Xanthotoxin 5-hydroxylase CYP82C4 (CYP82C4) in Arabidopsis thaliana [Q9SZ46]

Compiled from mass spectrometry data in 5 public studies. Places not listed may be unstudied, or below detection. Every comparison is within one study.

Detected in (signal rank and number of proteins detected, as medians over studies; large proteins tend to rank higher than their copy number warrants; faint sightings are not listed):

  root [#1700 of 4800 (3 studies, 1100 to 4400)]

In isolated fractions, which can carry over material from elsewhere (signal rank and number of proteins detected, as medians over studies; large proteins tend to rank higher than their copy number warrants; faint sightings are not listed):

  root, plasma membrane [#1100 of 4800 (1 study)]

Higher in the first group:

  proUBQ10::sfGFP-MfnG (OMY-producing) vs wild type — roots of 14-day-old Arabidopsis thaliana seedlings grown on MS Gelzan plates — 7.5× (n=3)
  snap33-1 mutant vs wild type — 12-day-old Arabidopsis thaliana seedlings — 4.1× (n=3)